# Protein content of human mitral valve leaflet tissue, mostly from rheumatic heart disease (rows 1–296 of 2965)

Mitral valve leaflets from human patients, mainly with rheumatic heart valve disease, were pulverized, digested and analysed sample by sample by label-free shotgun proteomics, and the values here combine all samples. Rheumatic heart valve disease is the commonest acquired valve disease worldwide. It follows autoimmune reactions to streptococcal infection, which sustain chronic inflammation and fibrotic remodelling that mostly affect the mitral valve.

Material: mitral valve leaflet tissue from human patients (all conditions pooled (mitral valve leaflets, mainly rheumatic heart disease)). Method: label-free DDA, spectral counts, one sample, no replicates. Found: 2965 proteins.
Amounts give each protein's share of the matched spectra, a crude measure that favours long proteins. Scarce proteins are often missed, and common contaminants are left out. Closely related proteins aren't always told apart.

| Rank | Gene name | Description | Amount (%) |
| --- | --- | --- | --- |
| 1 | ALB | Albumin | 2.4 |
| 2 | AHNAK | Neuroblast differentiation-associated protein AHNAK | 1.7 |
| 3 | APOB | Apolipoprotein B-100 | 1.5 |
| 4 | COL6A3 | Collagen alpha-3(VI) chain | 1.4 |
| 5 | C3 | Complement C3 | 1.2 |
| 6 | VIM | Vimentin | 1.1 |
| 7 | SERPINA1 | Alpha-1-antitrypsin | 1.1 |
| 8 | HBA1 | Hemoglobin subunit alpha | 1 |
| 9 | FLNA | Filamin-A | 0.95 |
| 10 | PLEC | Plectin | 0.92 |
| 11 | COL12A1 | Collagen alpha-1(XII) chain | 0.82 |
| 12 | SPTBN1 | Spectrin beta chain, non-erythrocytic 1 | 0.8 |
| 13 | SPTAN1 | Spectrin alpha chain, non-erythrocytic 1 | 0.79 |
| 14 | TNXB | Tenascin-X | 0.73 |
| 15 | ACTB | Actin, cytoplasmic 1 | 0.68 |
| 16 | TLN1 | Talin-1 | 0.64 |
| 17 | HBB | Hemoglobin subunit beta | 0.63 |
| 18 | C4B | Complement C4-B | 0.61 |
| 19 | A2M | Alpha-2-macroglobulin | 0.58 |
| 20 | COL14A1 | Collagen alpha-1(XIV) chain | 0.55 |
| 21 | TF | Serotransferrin | 0.55 |
| 22 | IGHG1 | Immunoglobulin heavy constant gamma 1 | 0.49 |
| 23 | IGKC | Immunoglobulin kappa constant | 0.48 |
| 24 | IQGAP1 | Ras GTPase-activating-like protein IQGAP1 | 0.46 |
| 25 | PRELP | Prolargin | 0.44 |
| 26 | ACTN4 | Alpha-actinin-4 | 0.43 |
| 27 | VCL | Vinculin | 0.43 |
| 28 | DYNC1H1 | Cytoplasmic dynein 1 heavy chain 1 | 0.42 |
| 29 | ANXA2 | Annexin A2 | 0.41 |
| 30 | APOA1 | Apolipoprotein A-I | 0.41 |
| 31 | MYH9 | Myosin-9 | 0.41 |
| 32 | COL6A1 | Collagen alpha-1(VI) chain | 0.4 |
| 33 | LMNA | Prelamin-A/C | 0.37 |
| 34 | FN1 | Fibronectin | 0.35 |
| 35 | ACTA2 | Actin, aortic smooth muscle | 0.35 |
| 36 | SERPINA3 | Alpha-1-antichymotrypsin | 0.34 |
| 37 | GAPDH | Glyceraldehyde-3-phosphate dehydrogenase | 0.34 |
| 38 | CP | Ceruloplasmin | 0.34 |
| 39 | MYH7 | Myosin-7 | 0.34 |
| 40 | COL6A2 | Collagen alpha-2(VI) chain | 0.33 |
| 41 | FGB | Fibrinogen beta chain | 0.3 |
| 42 | VCAN | Versican core protein | 0.3 |
| 43 | ITIH1 | Inter-alpha-trypsin inhibitor heavy chain H1 | 0.3 |
| 44 | ATP5F1B | ATP synthase F(1) complex subunit beta, mitochondrial | 0.3 |
| 45 | ENO1 | 2-phospho-D-glycerate hydro-lyase | 0.3 |
| 46 | DPYSL3 | Dihydropyrimidinase-related protein 3 | 0.29 |
| 47 | TUBB | Tubulin beta chain | 0.29 |
| 48 | MYH11 | Myosin-11 | 0.29 |
| 49 | ANXA5 | Annexin A5 | 0.28 |
| 50 | ITIH4 | ITIH4 protein | 0.28 |
| 51 | B4E1Z4 | C3/C5 convertase | 0.28 |
| 52 | BGN | Biglycan | 0.28 |
| 53 | ACTN1 | Alpha-actinin-1 | 0.27 |
| 54 | POSTN | Periostin | 0.27 |
| 55 | ANXA6 | Annexin A6 | 0.27 |
| 56 | CLTC | Clathrin heavy chain | 0.27 |
| 57 | GSN | Gelsolin | 0.27 |
| 58 | FGA | Fibrinogen alpha chain | 0.26 |
| 59 | HSPA5 | Endoplasmic reticulum chaperone BiP | 0.26 |
| 60 | HSPA1B | Heat shock 70 kDa protein 1B | 0.26 |
| 61 | HSPG2 | Basement membrane-specific heparan sulfate proteoglycan core protein | 0.26 |
| 62 | APOE | Apolipoprotein E | 0.25 |
| 63 | TUBA1A | Tubulin alpha-1A chain | 0.25 |
| 64 | LRP1 | Prolow-density lipoprotein receptor-related protein 1 | 0.25 |
| 65 | CFH | Complement factor H | 0.25 |
| 66 | MSN | Moesin | 0.25 |
| 67 | ANXA1 | Annexin A1 | 0.25 |
| 68 | HSP90B1 | Endoplasmin | 0.25 |
| 69 | SERPINC1 | Antithrombin-III | 0.25 |
| 70 | CLU | Clusterin | 0.24 |
| 71 | MYH10 | Myosin-10 | 0.24 |
| 72 | DPYSL2 | Dihydropyrimidinase-related protein 2 | 0.24 |
| 73 | TNC | Tenascin | 0.23 |
| 74 | PGK1 | Phosphoglycerate kinase 1 | 0.23 |
| 75 | C5 | Complement C5 | 0.22 |
| 76 | PKM | Pyruvate kinase PKM | 0.22 |
| 77 | FGG | Fibrinogen gamma chain | 0.22 |
| 78 | ATP5F1A | ATP synthase F(1) complex subunit alpha, mitochondrial | 0.21 |
| 79 | EHD2 | EH domain-containing protein 2 | 0.21 |
| 80 | HADHA | Enoyl-CoA hydratase | 0.21 |
| 81 | TTR | Transthyretin | 0.21 |
| 82 | HSPA8 | Heat shock cognate 71 kDa protein | 0.2 |
| 83 | PDIA3 | Protein disulfide-isomerase A3 | 0.2 |
| 84 | ITIH2 | Inter-alpha-trypsin inhibitor heavy chain H2 | 0.19 |
| 85 | LUM | Lumican | 0.19 |
| 86 | HSP90AA1 | Heat shock protein HSP 90-alpha | 0.19 |
| 87 | ORM1 | Alpha-1-acid glycoprotein 1 | 0.18 |
| 88 | ABI3BP | Target of Nesh-SH3 | 0.18 |
| 89 | UBA1 | Ubiquitin-like modifier-activating enzyme 1 | 0.18 |
| 90 | THBS1 | Thrombospondin-1 | 0.18 |
| 91 | HPX | Hemopexin | 0.18 |
| 92 | DCN | Decorin | 0.18 |
| 93 | IGHG2 | Immunoglobulin heavy constant gamma 2 | 0.18 |
| 94 | TAGLN | Transgelin | 0.17 |
| 95 | PLS3 | Plastin-3 | 0.17 |
| 96 | MYO1C | Unconventional myosin-Ic | 0.17 |
| 97 | COL6A6 | Collagen alpha-6(VI) chain | 0.17 |
| 98 | YWHAE | 14-3-3 protein epsilon | 0.17 |
| 99 | AEBP1 | Adipocyte enhancer-binding protein 1 | 0.17 |
| 100 | ANXA4 | Annexin A4 | 0.16 |
| 101 | FBLN1 | Fibulin-1 | 0.16 |
| 102 | SERPINF1 | Pigment epithelium-derived factor | 0.16 |
| 103 | ACO2 | Aconitate hydratase, mitochondrial | 0.16 |
| 104 | HP | Haptoglobin | 0.16 |
| 105 | IGLL5 | Immunoglobulin lambda-like polypeptide 5 | 0.16 |
| 106 | HSPD1 | 60 kDa chaperonin | 0.16 |
| 107 | MFGE8 | Lactadherin | 0.16 |
| 108 | APOA4 | Apolipoprotein A-IV | 0.16 |
| 109 | P4HB | Protein disulfide-isomerase | 0.15 |
| 110 | TTN | Titin | 0.15 |
| 111 | COMP | Cartilage oligomeric matrix protein | 0.15 |
| 112 | RRBP1 | Ribosome-binding protein 1 | 0.15 |
| 113 | TAGLN2 | Transgelin-2 | 0.15 |
| 114 | VCP | Transitional endoplasmic reticulum ATPase | 0.15 |
| 115 | SERPING1 | Plasma protease C1 inhibitor | 0.15 |
| 116 | MYOF | Myoferlin | 0.15 |
| 117 | GDI2 | Rab GDP dissociation inhibitor beta | 0.15 |
| 118 | ALDH2 | Aldehyde dehydrogenase, mitochondrial | 0.15 |
| 119 | HSPB1 | Heat shock protein beta-1 | 0.14 |
| 120 | ATP1A1 | Sodium/potassium-transporting ATPase subunit alpha-1 | 0.14 |
| 121 | GPI | Glucose-6-phosphate isomerase | 0.14 |
| 122 | VTN | Vitronectin | 0.14 |
| 123 | NCL | Nucleolin | 0.14 |
| 124 | GANAB | Neutral alpha-glucosidase AB | 0.14 |
| 125 | TPM2 | Beta tropomyosin isoform | 0.13 |
| 126 | AKAP12 | A-kinase anchor protein 12 | 0.13 |
| 127 | GSTP1 | Glutathione S-transferase P | 0.13 |
| 128 | HK1 | Hexokinase-1 | 0.13 |
| 129 | TGFBI | Transforming growth factor-beta-induced protein ig-h3 | 0.13 |
| 130 | A1BG | Alpha-1B-glycoprotein | 0.13 |
| 131 | FLNC | Filamin-C | 0.13 |
| 132 | CAVIN1 | Caveolae-associated protein 1 | 0.13 |
| 133 | EPB41L2 | Band 4.1-like protein 2 | 0.13 |
| 134 | MAP4 | Microtubule-associated protein | 0.13 |
| 135 | HSPA9 | 75 kDa glucose-regulated protein | 0.13 |
| 136 | C8B | Complement component C8 beta chain | 0.12 |
| 137 | CALD1 | Caldesmon | 0.12 |
| 138 | ALDOA | Fructose-bisphosphate aldolase A | 0.12 |
| 139 | CDH13 | Cadherin-13 | 0.12 |
| 140 | EEF1A1 | Elongation factor 1-alpha | 0.12 |
| 141 | CYB5R3 | NADH-cytochrome b5 reductase 3 | 0.12 |
| 142 | EEF2 | Elongation factor 2 | 0.12 |
| 143 | MFAP4 | Microfibril-associated glycoprotein 4 | 0.12 |
| 144 | TPI1 | Triosephosphate isomerase | 0.12 |
| 145 | CKAP4 | Cytoskeleton-associated protein 4 | 0.12 |
| 146 | PDIA4 | Protein disulfide-isomerase | 0.12 |
| 147 | CKB | Creatine kinase B-type | 0.12 |
| 148 | F13A1 | Coagulation factor XIII A chain | 0.12 |
| 149 | LDHA | L-lactate dehydrogenase A chain | 0.12 |
| 150 | GC | Gc-globulin | 0.12 |
| 151 | FMOD | Fibromodulin | 0.12 |
| 152 | MYL12B | Myosin regulatory light chain 12B | 0.11 |
| 153 | CAND1 | Cullin-associated NEDD8-dissociated protein 1 | 0.11 |
| 154 | ALDH1A1 | Aldehyde dehydrogenase 1A1 | 0.11 |
| 155 | IGHA1 | Immunoglobulin heavy constant alpha 1 | 0.11 |
| 156 | LTBP2 | Latent-transforming growth factor beta-binding protein 2 | 0.11 |
| 157 | SELENBP1 | Methanethiol oxidase | 0.11 |
| 158 | HRG | Histidine-rich glycoprotein | 0.11 |
| 159 | ITGAV | Integrin alpha-V | 0.11 |
| 160 | CANX | Calnexin | 0.11 |
| 161 | COL1A1 | Collagen alpha-1(I) chain | 0.11 |
| 162 | LAMC1 | Laminin subunit gamma-1 | 0.11 |
| 163 | CA1 | Carbonic anhydrase 1 | 0.11 |
| 164 | MYO1D | Unconventional myosin-Id | 0.11 |
| 165 | THBS2 | Thrombospondin-2 | 0.11 |
| 166 | C7 | Complement component C7 | 0.11 |
| 167 | PGM1 | Phosphoglucomutase-1 | 0.11 |
| 168 | AGT | Angiotensin 1-10 | 0.1 |
| 169 | MAP1B | Microtubule-associated protein 1B | 0.1 |
| 170 | H4C1 | Histone H4 | 0.1 |
| 171 | IGLC2 | Immunoglobulin lambda constant 2 | 0.1 |
| 172 | LMNB2 | Lamin-B2 | 0.1 |
| 173 | LDHB | L-lactate dehydrogenase | 0.1 |
| 174 | CAPN1 | Calpain-1 catalytic subunit | 0.1 |
| 175 | CALR | Calreticulin | 0.1 |
| 176 | CES1 | Liver carboxylesterase 1 | 0.1 |
| 177 | AK1 | Adenylate kinase isoenzyme 1 | 0.1 |
| 178 | HADHB | Trifunctional enzyme subunit beta, mitochondrial | 0.1 |
| 179 | DES | Desmin | 0.1 |
| 180 | NIBAN1 | Protein Niban 1 | 0.1 |
| 181 | TKT | Transketolase | 0.1 |
| 182 | GLUD1 | Glutamate dehydrogenase 1, mitochondrial | 0.1 |
| 183 | HSP90AB1 | Heat shock protein HSP 90-beta | 0.1 |
| 184 | ACADVL | Very long-chain specific acyl-CoA dehydrogenase, mitochondrial | 0.1 |
| 185 | IGFALS | Insulin-like growth factor-binding protein complex acid labile subunit | 0.1 |
| 186 | IDH1 | Isocitrate dehydrogenase [NADP] cytoplasmic | 0.1 |
| 187 | TNS1 | Tensin-1 | 0.099 |
| 188 | ITGB1 | Integrin beta | 0.098 |
| 189 | C9 | Complement component C9 | 0.097 |
| 190 | ESYT1 | Extended synaptotagmin-1 | 0.097 |
| 191 | PFN1 | Profilin-1 | 0.097 |
| 192 | CTSD | Cathepsin D | 0.097 |
| 193 | SERPIND1 | Heparin cofactor 2 | 0.097 |
| 194 | GNAI2 | Guanine nucleotide-binding protein G(i) subunit alpha-2 | 0.096 |
| 195 | CCT2 | T-complex protein 1 subunit beta | 0.096 |
| 196 | C1S | Complement C1s subcomponent | 0.096 |
| 197 | LCP1 | Plastin-2 | 0.096 |
| 198 | CAT | Catalase | 0.096 |
| 199 | YWHAZ | 14-3-3 protein zeta/delta | 0.095 |
| 200 | COL1A2 | Collagen alpha-2(I) chain | 0.095 |
| 201 | LGALS1 | Galectin-1 | 0.095 |
| 202 | CBR1 | Carbonyl reductase [NADPH] 1 | 0.094 |
| 203 | ILK | 59 kDa serine/threonine-protein kinase | 0.094 |
| 204 | RPN1 | Dolichyl-diphosphooligosaccharide--protein glycosyltransferase subunit 1 | 0.093 |
| 205 | PLTP | Phospholipid transfer protein | 0.093 |
| 206 | APCS | Serum amyloid P-component | 0.093 |
| 207 | SEPTIN7 | Septin-7 | 0.092 |
| 208 | OLFML1 | Olfactomedin-like protein 1 | 0.091 |
| 209 | COL18A1 | Collagen alpha-1(XVIII) chain | 0.091 |
| 210 | CAPN2 | Calpain-2 catalytic subunit | 0.091 |
| 211 | PCOLCE | Procollagen C-endopeptidase enhancer 1 | 0.09 |
| 212 | CNN1 | Calponin-1 | 0.09 |
| 213 | MYL6 | Myosin light polypeptide 6 | 0.089 |
| 214 | UTRN | Utrophin | 0.089 |
| 215 | DCTN2 | Dynactin subunit 2 | 0.089 |
| 216 | C6 | Complement component C6 | 0.089 |
| 217 | PTGIS | Prostacyclin synthase | 0.089 |
| 218 | PRDX1 | Peroxiredoxin-1 | 0.089 |
| 219 | IGHM | Immunoglobulin heavy constant mu | 0.089 |
| 220 | PYGB | Glycogen phosphorylase, brain form | 0.088 |
| 221 | MDH2 | Malate dehydrogenase, mitochondrial | 0.088 |
| 222 | ALDOC | Fructose-bisphosphate aldolase C | 0.087 |
| 223 | PRDX6 | Peroxiredoxin-6 | 0.087 |
| 224 | MXRA5 | Matrix-remodeling-associated protein 5 | 0.087 |
| 225 | CLEC3B | Tetranectin | 0.087 |
| 226 | HNRNPK | Heterogeneous nuclear ribonucleoprotein K | 0.087 |
| 227 | TPM1 | Tropomyosin alpha-1 chain | 0.086 |
| 228 | CNN3 | Calponin-3 | 0.086 |
| 229 | SERPINE2 | Glia-derived nexin | 0.086 |
| 230 | UGDH | UDP-glucose 6-dehydrogenase | 0.086 |
| 231 | CRYAB | Alpha-crystallin B chain | 0.085 |
| 232 | KIF5B | Kinesin-1 heavy chain | 0.085 |
| 233 | CCDC80 | Coiled-coil domain-containing protein 80 | 0.085 |
| 234 | ORM2 | Alpha-1-acid glycoprotein 2 | 0.085 |
| 235 | MVP | Major vault protein | 0.084 |
| 236 | SERPINA4 | Kallistatin | 0.084 |
| 237 | ITIH3 | Inter-alpha-trypsin inhibitor heavy chain H3 | 0.084 |
| 238 | CCT8 | T-complex protein 1 subunit theta | 0.083 |
| 239 | SEPTIN2 | Septin-2 | 0.083 |
| 240 | IMMT | MICOS complex subunit MIC60 | 0.083 |
| 241 | PDIA6 | Protein disulfide-isomerase A6 | 0.083 |
| 242 | VPS35 | Vacuolar protein sorting-associated protein 35 | 0.082 |
| 243 | NPEPPS | Aminopeptidase | 0.082 |
| 244 | PON1 | Serum paraoxonase/arylesterase 1 | 0.082 |
| 245 | SYNCRIP | Heterogeneous nuclear ribonucleoprotein Q | 0.082 |
| 246 | FLNB | Filamin-B | 0.081 |
| 247 | SEPTIN11 | Septin | 0.081 |
| 248 | ADH1A | Alcohol dehydrogenase 1A | 0.081 |
| 249 | MAOB | Amine oxidase [flavin-containing] B | 0.081 |
| 250 | COL15A1 | Collagen alpha-1(XV) chain | 0.081 |
| 251 | ATP2A2 | Sarcoplasmic/endoplasmic reticulum calcium ATPase 2 | 0.081 |
| 252 | LMCD1 | LIM and cysteine-rich domains protein 1 | 0.081 |
| 253 | EHD1 | EH domain-containing protein 1 | 0.081 |
| 254 | YWHAB | 14-3-3 protein beta/alpha | 0.08 |
| 255 | CALM3 | Calmodulin-3 | 0.08 |
| 256 | LBP | Lipopolysaccharide-binding protein | 0.08 |
| 257 | SOD3 | Extracellular superoxide dismutase [Cu-Zn] | 0.079 |
| 258 | SERPINA7 | Thyroxine-binding globulin | 0.079 |
| 259 | MDH1 | Malate dehydrogenase, cytoplasmic | 0.079 |
| 260 | PRDX5 | Peroxiredoxin-5, mitochondrial | 0.079 |
| 261 | CALU | Calumenin | 0.079 |
| 262 | MAMDC2 | MAM domain-containing protein 2 | 0.079 |
| 263 | ARF3 | ADP-ribosylation factor 3 | 0.078 |
| 264 | PEBP1 | Phosphatidylethanolamine-binding protein 1 | 0.078 |
| 265 | HBD | Hemoglobin subunit delta | 0.078 |
| 266 | SERPINH1 | Serpin H1 | 0.077 |
| 267 | LGALS3BP | Galectin-3-binding protein | 0.077 |
| 268 | LAP3 | Cytosol aminopeptidase | 0.076 |
| 269 | SORBS1 | Sorbin and SH3 domain-containing protein 1 | 0.076 |
| 270 | WDR1 | WD repeat-containing protein 1 | 0.076 |
| 271 | CCT4 | T-complex protein 1 subunit delta | 0.076 |
| 272 | MARCKS | Myristoylated alanine-rich C-kinase substrate | 0.076 |
| 273 | PSME1 | Proteasome activator complex subunit 1 | 0.075 |
| 274 | SERPINA5 | Plasma serine protease inhibitor | 0.075 |
| 275 | PRKCSH | Glucosidase 2 subunit beta | 0.075 |
| 276 | AOC3 | Amine oxidase [copper-containing] 3 | 0.075 |
| 277 | CAP1 | Adenylyl cyclase-associated protein 1 | 0.075 |
| 278 | HNRNPA2B1 | Heterogeneous nuclear ribonucleoproteins A2/B1 | 0.074 |
| 279 | ANPEP | Aminopeptidase N | 0.074 |
| 280 | HSPA4 | Heat shock 70 kDa protein 4 | 0.073 |
| 281 | ATL3 | Atlastin-3 | 0.073 |
| 282 | HP1BP3 | Heterochromatin protein 1-binding protein 3 | 0.073 |
| 283 | SERPINB1 | Leukocyte elastase inhibitor | 0.072 |
| 284 | PDCD6IP | Programmed cell death 6-interacting protein | 0.072 |
| 285 | RAB7A | Ras-related protein Rab-7a | 0.072 |
| 286 | CFI | Complement factor I | 0.072 |
| 287 | OGDH | Oxoglutarate dehydrogenase (succinyl-transferring) | 0.072 |
| 288 | RAB11B | Ras-related protein Rab-11B | 0.072 |
| 289 | IDH2 | Isocitrate dehydrogenase [NADP], mitochondrial | 0.072 |
| 290 | TALDO1 | Transaldolase | 0.071 |
| 291 | IGKV3D-20 | Immunoglobulin kappa variable 3D-20 | 0.071 |
| 292 | SAMHD1 | Deoxynucleoside triphosphate triphosphohydrolase SAMHD1 | 0.07 |
| 293 | RPLP0 | Large ribosomal subunit protein uL10 | 0.07 |
| 294 | PPP2R1A | Serine/threonine-protein phosphatase 2A 65 kDa regulatory subunit A alpha isoform | 0.07 |
| 295 | HNRNPM | Heterogeneous nuclear ribonucleoprotein M | 0.07 |
| 296 | ARHGAP1 | Rho GTPase-activating protein 1 | 0.069 |

Plasma proteins rank near the top, including albumin, apolipoprotein B-100, complement C3 and C4, alpha-1-antitrypsin, alpha-2-macroglobulin, haemoglobin and immunoglobulins, which reflects blood and interstitial fluid held in the tissue. The valve's own extracellular matrix appears as collagen VI, XII and XIV chains, tenascin-X, prolargin and versican, alongside vimentin and smooth-muscle actin from interstitial cells. Cardiac beta-myosin (MYH7) points to some attached myocardium, and counting spectra tends to favour very large proteins such as AHNAK and plectin.